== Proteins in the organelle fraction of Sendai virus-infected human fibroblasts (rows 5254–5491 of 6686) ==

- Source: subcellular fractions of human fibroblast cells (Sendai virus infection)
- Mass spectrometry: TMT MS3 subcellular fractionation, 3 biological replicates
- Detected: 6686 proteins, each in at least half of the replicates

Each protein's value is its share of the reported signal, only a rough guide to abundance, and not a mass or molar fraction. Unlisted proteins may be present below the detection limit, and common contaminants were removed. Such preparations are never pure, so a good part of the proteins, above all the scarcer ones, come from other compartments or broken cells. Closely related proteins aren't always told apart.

Ribosome biogenesis protein SLX9 homolog (SLX9): 26 ppm, usual location: nucleus and nucleolus; RNA-binding protein 12B (RBM12B): 26 ppm; Proteasome assembly chaperone 2 (PSMG2): 26 ppm, usual location: nucleus; Huntingtin-interacting protein K (HYPK): 26 ppm, usual location: nucleus and cytoplasm; Serine/threonine-protein kinase tousled-like 1 (TLK1): 26 ppm, usual location: nucleus; Clusterin-associated protein 1 (CLUAP1): 26 ppm, usual location: cell projection and cilium; NFATC2-interacting protein (NFATC2IP): 26 ppm, usual location: nucleus and cytoplasm; SH3KBP1-binding protein 1 (SHKBP1): 26 ppm, usual location: lysosome; Cytochrome c oxidase assembly protein COX20, mitochondrial (COX20): 26 ppm, usual location: mitochondrion; Spindle and kinetochore-associated protein 2 (SKA2): 26 ppm, usual location: cytoplasm and cytoskeleton; Uncharacterized protein C3orf38 (C3orf38): 26 ppm; Zinc finger MYM-type protein 2 (ZMYM2): 26 ppm, usual location: nucleus; Neurobeachin-like protein 1 (NBEAL1): 26 ppm; Metastasis-associated protein MTA3 (MTA3): 26 ppm, usual location: nucleus and cytoplasm; N(6)-adenosine-methyltransferase non-catalytic subunit METTL14 (METTL14): 26 ppm, usual location: nucleus; Motile sperm domain-containing protein 1 (MOSPD1): 26 ppm, usual location: endoplasmic reticulum and Golgi; Carbohydrate sulfotransferase 12 (CHST12): 26 ppm, usual location: Golgi; Ectonucleoside triphosphate diphosphohydrolase 6 (ENTPD6): 26 ppm, usual location: Golgi and secreted; Nuclear receptor subfamily 2 group C member 2 (NR2C2): 25 ppm, usual location: nucleus; BAG family molecular chaperone regulator 1 (BAG1): 25 ppm, usual location: nucleus and cytoplasm; Serine/threonine-protein kinase 17B (STK17B): 25 ppm, usual location: nucleus and cell membrane; Mediator of RNA polymerase II transcription subunit 17 (MED17): 25 ppm, usual location: nucleus; Protein IMPACT (IMPACT): 25 ppm, usual location: cytoplasm; SAP30-binding protein (SAP30BP): 25 ppm, usual location: nucleus; EF-hand domain-containing protein D1 (EFHD1): 25 ppm, usual location: mitochondrion; Equilibrative nucleobase transporter 1 (SLC43A3): 25 ppm, usual location: basolateral cell membrane; Beta-parvin (PARVB): 25 ppm, usual location: cell junction and focal adhesion; Large ribosomal subunit protein bL35m (MRPL35): 25 ppm, usual location: mitochondrion; Paired amphipathic helix protein Sin3b (SIN3B): 25 ppm, usual location: nucleus; Stomatin-like protein 1 (STOML1): 25 ppm, usual location: membrane and late endosome membrane.
Stanniocalcin-2 (STC2): 25 ppm, usual location: secreted; Ribosomal oxygenase 2 (RIOX2): 25 ppm, usual location: nucleus and nucleolus; MARVEL domain-containing protein 1 (MARVELD1): 25 ppm, usual location: cell membrane and cytoplasm; Protein WWC3 (WWC3): 25 ppm, usual location: cytoplasm and cytosol; Protein YIPF4 (YIPF4): 25 ppm, usual location: Golgi; Bifunctional UDP-N-acetylglucosamine 2-epimerase/N-acetylmannosamine kinase (GNE): 25 ppm, usual location: cytoplasm and cytosol; Fizzy-related protein homolog (FZR1): 25 ppm, usual location: nucleus and cytoplasm; Acyl-CoA-binding domain-containing protein 6 (ACBD6): 25 ppm, usual location: cytoplasm and nucleus; Transcription factor HIVEP2 (HIVEP2): 25 ppm, usual location: nucleus; Tumor protein D53 (TPD52L1): 25 ppm; Ribitol 5-phosphate transferase FKRP (FKRP): 25 ppm, usual location: Golgi and secreted; Trinucleotide repeat-containing gene 6C protein (TNRC6C): 25 ppm; Mitochondrial import inner membrane translocase subunit Tim29 (TIMM29): 25 ppm, usual location: mitochondrion; AP-1 complex subunit sigma-2 (AP1S2): 25 ppm, usual location: Golgi and cytoplasmic vesicle membrane; Cobalamin trafficking protein CblD (MMADHC): 25 ppm, usual location: cytoplasm and mitochondrion; Platelet endothelial aggregation receptor 1 (PEAR1): 25 ppm, usual location: cell membrane and cell projection; Borealin (CDCA8): 25 ppm, usual location: nucleus and nucleolus; SURP and G-patch domain-containing protein 1 (SUGP1): 25 ppm, usual location: nucleus; E3 SUMO-protein ligase ZNF451 (ZNF451): 25 ppm, usual location: nucleus and pml body; Phosphoserine phosphatase (PSPH): 25 ppm, usual location: cytoplasm and cytosol; ADP-ribosylhydrolase ARH3 (ADPRS): 25 ppm, usual location: nucleus and cytoplasm; Regulator of G-protein signaling 12 (RGS12): 25 ppm, usual location: nucleus and cytoplasm; DNA polymerase alpha subunit B (POLA2): 25 ppm, usual location: nucleus; Tectonic-3 (TCTN3): 25 ppm, usual location: membrane; Calcium homeostasis modulator protein 2 (CALHM2): 25 ppm, usual location: cell membrane; Transcriptional enhancer factor TEF-5 (TEAD3): 25 ppm, usual location: nucleus; Transcription elongation factor A protein-like 4 (TCEAL4): 25 ppm, usual location: nucleus; Anaphase-promoting complex subunit 2 (ANAPC2): 25 ppm; Methylosome protein WDR77 (WDR77): 25 ppm, usual location: nucleus and cytoplasm; Leydig cell tumor 10 kDa protein homolog (C19orf53): 25 ppm.
Biotinidase (BTD): 25 ppm, usual location: secreted and extracellular space; Mitogen-activated protein kinase kinase kinase 2 (MAP3K2): 25 ppm, usual location: cytoplasm and nucleus; LINE-1 retrotransposable element ORF1 protein (L1RE1): 25 ppm, usual location: nucleus and nucleolus; Golgi apparatus membrane protein TVP23 homolog C (TVP23C): 25 ppm, usual location: membrane; Selenoprotein F (SELENOF): 25 ppm, usual location: endoplasmic reticulum; SNF-related serine/threonine-protein kinase (SNRK): 25 ppm, usual location: nucleus; Transmembrane protein 200A (TMEM200A): 25 ppm, usual location: membrane; Leucine carboxyl methyltransferase 1 (LCMT1): 25 ppm; RNA demethylase ALKBH5 (ALKBH5): 25 ppm, usual location: nucleus; Mitochondrial protein C2orf69 (C2orf69): 25 ppm, usual location: mitochondrion; Bromodomain-containing protein 3 (BRD3): 25 ppm, usual location: nucleus and chromosome; Epithelial-stromal interaction protein 1 (EPSTI1): 25 ppm; Cerebellar degeneration-related protein 2-like (CDR2L): 25 ppm; Trans-3-hydroxy-L-proline dehydratase (L3HYPDH): 25 ppm; Cytochrome b-c1 complex subunit Rieske, mitochondrial (UQCRFS1): 25 ppm, usual location: mitochondrion; Protein CUSTOS (CUSTOS): 25 ppm, usual location: nucleus; Origin recognition complex subunit 4 (ORC4): 25 ppm, usual location: nucleus; KH domain-containing, RNA-binding, signal transduction-associated protein 3 (KHDRBS3): 25 ppm, usual location: nucleus; Protein SAAL1 (SAAL1): 25 ppm, usual location: nucleus; Spermatogenesis-associated protein 20 (SPATA20): 25 ppm, usual location: secreted; Semaphorin-4C (SEMA4C): 25 ppm, usual location: postsynaptic density membrane and cytoplasmic vesicle; NHS-like protein 1 (NHSL1): 25 ppm; Calcium-binding and coiled-coil domain-containing protein 1 (CALCOCO1): 25 ppm, usual location: cytoplasm and nucleus; RAC-gamma serine/threonine-protein kinase (AKT3): 25 ppm, usual location: nucleus and cytoplasm; Protein MAK16 homolog (MAK16): 25 ppm, usual location: nucleus and nucleolus; Cilia- and flagella-associated protein 97 (CFAP97): 25 ppm; Telomerase RNA component interacting RNase (TRIR): 24 ppm; Transcription termination factor 4, mitochondrial (MTERF4): 24 ppm, usual location: mitochondrion; Neuralized-like protein 4 (NEURL4): 24 ppm, usual location: cytoplasm and cytoskeleton; Protein cereblon (CRBN): 24 ppm, usual location: cytoplasm and nucleus.
Serine/arginine-rich splicing factor 6 (SRSF6): 24 ppm, usual location: nucleus; Vacuolar protein sorting-associated protein 37C (VPS37C): 24 ppm, usual location: late endosome membrane; Helicase ARIP4 (RAD54L2): 24 ppm, usual location: nucleus; Bcl2-associated agonist of cell death (BAD): 24 ppm, usual location: mitochondrion and cytoplasm; Protrudin (ZFYVE27): 24 ppm, usual location: recycling endosome membrane and endoplasmic reticulum; Flap endonuclease GEN homolog 1 (GEN1): 24 ppm, usual location: nucleus; Target of EGR1 protein 1 (TOE1): 24 ppm, usual location: nucleus and nucleolus; Phosphorylase b kinase regulatory subunit alpha, liver isoform (PHKA2): 24 ppm, usual location: cell membrane; Solute carrier family 23 member 2 (SLC23A2): 24 ppm, usual location: cell membrane; BLOC-1-related complex subunit 7 (BORCS7): 24 ppm, usual location: lysosome; Trophinin (TRO): 24 ppm; Protein DENND6A (DENND6A): 24 ppm, usual location: recycling endosome and cytoplasm; Mitogen-activated protein kinase kinase kinase 5 (MAP3K5): 24 ppm, usual location: cytoplasm and endoplasmic reticulum; Cyclin-dependent kinase 9 (CDK9): 24 ppm, usual location: nucleus and cytoplasm; Centrosome and spindle pole-associated protein 1 (CSPP1): 24 ppm, usual location: cytoplasm and cytoskeleton; Deoxynucleotidyltransferase terminal-interacting protein 1 (DNTTIP1): 24 ppm, usual location: nucleus; Transcription factor E2F4 (E2F4): 24 ppm, usual location: nucleus; U6 snRNA-associated Sm-like protein LSm6 (LSM6): 24 ppm, usual location: cytoplasm and nucleus; Ubiquinone biosynthesis O-methyltransferase, mitochondrial (COQ3): 24 ppm, usual location: mitochondrion; M-phase inducer phosphatase 2 (CDC25B): 24 ppm, usual location: cytoplasm and cytoskeleton; Protein angel homolog 2 (ANGEL2): 24 ppm; Origin recognition complex subunit 2 (ORC2): 24 ppm, usual location: nucleus; Signal peptide peptidase-like 2B (SPPL2B): 24 ppm, usual location: cell membrane and Golgi; Forkhead box protein K2 (FOXK2): 24 ppm, usual location: nucleus and cytoplasm; Ubiquitin-conjugating enzyme E2 T (UBE2T): 24 ppm, usual location: nucleus; Protein yippee-like 5 (YPEL5): 24 ppm, usual location: nucleus and cytoplasm; Protein FRA10AC1 (FRA10AC1): 24 ppm, usual location: nucleus; E3 ubiquitin-protein ligase RNF34 (RNF34): 24 ppm, usual location: cell membrane and endomembrane system; Transferrin receptor protein 2 (TFR2): 24 ppm, usual location: cell membrane and cytoplasm; Guided entry of tail-anchored proteins factor 1 (GET1): 24 ppm, usual location: endoplasmic reticulum.
E3 ubiquitin-protein ligase ARIH2 (ARIH2): 24 ppm, usual location: nucleus and cytoplasm; Ubiquitin carboxyl-terminal hydrolase 9Y (USP9Y): 24 ppm; WW domain-containing adapter protein with coiled-coil (WAC): 24 ppm, usual location: nucleus; PHD finger-like domain-containing protein 5A (PHF5A): 24 ppm, usual location: nucleus; Pleckstrin homology domain-containing family J member 1 (PLEKHJ1): 24 ppm; Protein N-terminal asparagine amidohydrolase (NTAN1): 24 ppm, usual location: cytoplasm; Histamine H1 receptor (HRH1): 24 ppm, usual location: cell membrane; Protein ENL (MLLT1): 24 ppm, usual location: nucleus; Fermitin family homolog 1 (FERMT1): 24 ppm, usual location: cytoplasm and cytoskeleton; LIM domain kinase 2 (LIMK2): 24 ppm, usual location: cytoplasm and cytoskeleton; Calcineurin-binding protein cabin-1 (CABIN1): 24 ppm, usual location: nucleus; WD repeat-containing protein 81 (WDR81): 24 ppm, usual location: early endosome membrane and late endosome membrane; Latent-transforming growth factor beta-binding protein 4 (LTBP4): 24 ppm, usual location: secreted and extracellular space; Something about silencing protein 10 (UTP3): 24 ppm, usual location: nucleus and nucleolus; Nuclear receptor-binding protein 2 (NRBP2): 24 ppm, usual location: cytoplasm; Terminal nucleotidyltransferase 4B (TENT4B): 24 ppm, usual location: nucleus and nucleolus; POC1 centriolar protein homolog A (POC1A): 24 ppm, usual location: cytoplasm and cytoskeleton; Palmitoyltransferase ZDHHC20 (ZDHHC20): 24 ppm, usual location: Golgi and cell membrane; PI-PLC X domain-containing protein 3 (PLCXD3): 24 ppm, usual location: cytoplasm; Small glutamine-rich tetratricopeptide repeat-containing protein beta (SGTB): 24 ppm; WD repeat-containing protein 55 (WDR55): 24 ppm, usual location: nucleus and nucleolus; Transmembrane and ubiquitin-like domain-containing protein 1 (TMUB1): 24 ppm, usual location: membrane and postsynaptic cell membrane; Pterin-4-alpha-carbinolamine dehydratase 2 (PCBD2): 24 ppm; DnaJ homolog subfamily B member 5 (DNAJB5): 24 ppm; General transcription factor IIE subunit 1 (GTF2E1): 24 ppm, usual location: nucleus; Transmembrane protein 9B (TMEM9B): 24 ppm, usual location: lysosome and early endosome membrane; Ribonuclease P protein subunit p38 (RPP38): 24 ppm, usual location: nucleus and nucleolus; Ribosomal protein eL22-like (RPL22L1): 24 ppm; DNA-directed RNA polymerase II subunit GRINL1A (POLR2M): 23 ppm, usual location: nucleus; Wee1-like protein kinase (WEE1): 23 ppm, usual location: nucleus.
Cytosolic Fe-S cluster assembly factor NUBP1 (NUBP1): 23 ppm, usual location: cytoplasm and nucleus; Rho GTPase-activating protein 28 (ARHGAP28): 23 ppm; Ribosomal RNA processing protein 36 homolog (RRP36): 23 ppm, usual location: nucleus and nucleolus; Afadin- and alpha-actinin-binding protein (SSX2IP): 23 ppm, usual location: cell junction and adherens junction; Low-density lipoprotein receptor-related protein 11 (LRP11): 23 ppm, usual location: membrane; Exosome complex component RRP46 (EXOSC5): 23 ppm, usual location: nucleus and nucleolus; BRCA1-A complex subunit RAP80 (UIMC1): 23 ppm, usual location: nucleus; Coiled-coil domain-containing protein 91 (CCDC91): 23 ppm, usual location: membrane and Golgi; Sesquipedalian-2 (PHETA2): 23 ppm, usual location: early endosome and recycling endosome; Actin-binding LIM protein 1 (ABLIM1): 23 ppm, usual location: cytoplasm and cytoskeleton; Headcase protein homolog (HECA): 23 ppm; Cleavage and polyadenylation specificity factor subunit 4 (CPSF4): 23 ppm, usual location: nucleus; Transcriptional regulator QRICH1 (QRICH1): 23 ppm, usual location: nucleus and cytoplasm; DENN domain-containing protein 5B (DENND5B): 23 ppm, usual location: membrane; Nucleolar MIF4G domain-containing protein 1 (NOM1): 23 ppm, usual location: nucleus and nucleolus; Histone H1.4 (H1-4): 23 ppm, usual location: nucleus and chromosome; Septin-6 (SEPTIN6): 23 ppm, usual location: cytoplasm and cytoskeleton; Carbonic anhydrase 12 (CA12): 23 ppm, usual location: membrane and cell membrane; Beta-actin-like protein 2 (ACTBL2): 23 ppm, usual location: cytoplasm and cytoskeleton; Cytochrome b-245 light chain (CYBA): 23 ppm, usual location: cell membrane; UBX domain-containing protein 8 (UBXN8): 23 ppm, usual location: endoplasmic reticulum; Formin-binding protein 4 (FNBP4): 23 ppm; Adenylate cyclase type 3 (ADCY3): 23 ppm, usual location: cell membrane and cytoplasm; Integrin alpha-8 (ITGA8): 23 ppm, usual location: membrane and cell membrane; Large ribosomal subunit protein bL34m (MRPL34): 23 ppm, usual location: mitochondrion; Exosome complex component MTR3 (EXOSC6): 23 ppm, usual location: cytoplasm and nucleus; Mitochondrial dynamics protein MIEF1 (MIEF1): 23 ppm, usual location: mitochondrion; Protein phosphatase EYA3 (EYA3): 23 ppm, usual location: cytoplasm and nucleus; Serine/threonine-protein kinase LATS2 (LATS2): 23 ppm, usual location: cytoplasm and cytoskeleton; RAB7A-interacting MON1-CCZ1 complex subunit 1 (RIMOC1): 23 ppm, usual location: cytoplasm and cytosol.
Tetraspanin-6 (TSPAN6): 23 ppm, usual location: membrane; Replication protein A 32 kDa subunit (RPA2): 23 ppm, usual location: nucleus and pml body; Poly [ADP-ribose] polymerase 2 (PARP2): 23 ppm, usual location: nucleus and chromosome; Intraflagellar transport protein 88 homolog (IFT88): 23 ppm, usual location: cytoplasm and cytoskeleton; Transient receptor potential cation channel subfamily M member 7 (TRPM7): 23 ppm, usual location: cell membrane and cytoplasmic vesicle membrane; Protein phosphatase Slingshot homolog 3 (SSH3): 23 ppm, usual location: cytoplasm and cytoskeleton; Ubiquitin-like protein 5 (UBL5): 23 ppm, usual location: cytoplasm and nucleus; Ubiquitin-conjugating enzyme E2 R1 (CDC34): 23 ppm, usual location: cytoplasm and nucleus; ERBB receptor feedback inhibitor 1 (ERRFI1): 23 ppm, usual location: cytoplasm and cell membrane; Serine/threonine-protein kinase D2 (PRKD2): 23 ppm, usual location: cytoplasm and cell membrane; Leucine-rich repeats and immunoglobulin-like domains protein 2 (LRIG2): 23 ppm, usual location: cell membrane and cytoplasm; Probable ATP-dependent RNA helicase DHX35 (DHX35): 23 ppm; Ribosome biogenesis protein NOP53 (NOP53): 23 ppm, usual location: nucleus and nucleolus; Inositol polyphosphate 1-phosphatase (INPP1): 23 ppm; Activated CDC42 kinase 1 (TNK2): 23 ppm, usual location: cell membrane and nucleus; DNA dC->dU-editing enzyme APOBEC-3G (APOBEC3G): 23 ppm, usual location: cytoplasm and nucleus; Protein FAM76A (FAM76A): 23 ppm; Multiple epidermal growth factor-like domains protein 6 (MEGF6): 23 ppm, usual location: secreted; Histone H1.1 (H1-1): 23 ppm, usual location: nucleus and chromosome; Charged multivesicular body protein 4c (CHMP4C): 23 ppm, usual location: cytoplasm and cytosol; Serine/threonine-protein kinase D3 (PRKD3): 23 ppm, usual location: cytoplasm and membrane; Large ribosomal subunit protein mL55 (MRPL55): 23 ppm, usual location: mitochondrion; Ras-related protein Rab-27B (RAB27B): 23 ppm, usual location: membrane and late endosome; Splicing factor, arginine/serine-rich 19 (SCAF1): 23 ppm, usual location: nucleus; SWI/SNF-related matrix-associated actin-dependent regulator of chromatin subfamily D member 1 (SMARCD1): 23 ppm, usual location: nucleus; Methylosome subunit pICln (CLNS1A): 22 ppm, usual location: cytoplasm and cytosol; Transmembrane protein 50A (TMEM50A): 22 ppm, usual location: membrane; Proline-rich protein 12 (PRR12): 22 ppm, usual location: nucleus and postsynaptic density; Cyclin-K (CCNK): 22 ppm, usual location: nucleus; Metal transporter CNNM3 (CNNM3): 22 ppm, usual location: cell membrane.
Bifunctional arginine demethylase and lysyl-hydroxylase JMJD6 (JMJD6): 22 ppm, usual location: nucleus and nucleoplasm; Phosphatidylinositol N-acetylglucosaminyltransferase subunit A (PIGA): 22 ppm, usual location: endoplasmic reticulum; Phospholipid-transporting ATPase IH (ATP11A): 22 ppm, usual location: cell membrane and early endosome; Pre-mRNA-splicing factor CWC25 homolog (CWC25): 22 ppm, usual location: nucleus; BolA-like protein 2 (BOLA2): 22 ppm, usual location: cytoplasm and nucleus; Protein O-mannosyl-transferase TMTC1 (TMTC1): 22 ppm, usual location: membrane and endoplasmic reticulum; Trafficking protein particle complex subunit 1 (TRAPPC1): 22 ppm, usual location: Golgi and endoplasmic reticulum; A disintegrin and metalloproteinase with thrombospondin motifs 2 (ADAMTS2): 22 ppm, usual location: secreted and extracellular space; Perilipin-2 (PLIN2): 22 ppm, usual location: membrane and lipid droplet; Small nuclear ribonucleoprotein G (SNRPG): 22 ppm, usual location: cytoplasm and cytosol; Maleylacetoacetate isomerase (GSTZ1): 22 ppm, usual location: cytoplasm; Integrator complex assembly factor BRAT1 (BRAT1): 22 ppm, usual location: nucleus and cytoplasm; Probable N-acetyltransferase 14 (NAT14): 22 ppm, usual location: membrane; Endoribonuclease YbeY (YBEY): 22 ppm, usual location: nucleus; R3H domain-containing protein 2 (R3HDM2): 22 ppm, usual location: nucleus; Angiomotin-like protein 1 (AMOTL1): 22 ppm, usual location: cell junction and tight junction; Spliceosome-associated protein CWC15 homolog (CWC15): 22 ppm, usual location: nucleus; Mitogen-activated protein kinase kinase kinase 3 (MAP3K3): 22 ppm; Ubiquinol-cytochrome-c reductase complex assembly factor 3 (UQCC3): 22 ppm, usual location: mitochondrion; Calcium/calmodulin-dependent protein kinase type 1 (CAMK1): 22 ppm, usual location: cytoplasm and nucleus; Separin (ESPL1): 22 ppm, usual location: cytoplasm and nucleus; Zinc finger C3H1 domain-containing protein (ZFC3H1): 22 ppm, usual location: nucleus; Cilia- and flagella-associated protein 20 (CFAP20): 22 ppm, usual location: nucleus and cytoplasm; Zinc finger CCHC domain-containing protein 9 (ZCCHC9): 22 ppm, usual location: nucleus and nucleolus; Guanine nucleotide-binding protein G(I)/G(S)/G(O) subunit gamma-2 (GNG2): 22 ppm, usual location: cell membrane; Lethal(3)malignant brain tumor-like protein 3 (L3MBTL3): 22 ppm, usual location: nucleus; Ubiquitin-like protein 7 (UBL7): 22 ppm; Coiled-coil domain-containing protein 57 (CCDC57): 22 ppm, usual location: cytoplasm and cytoskeleton.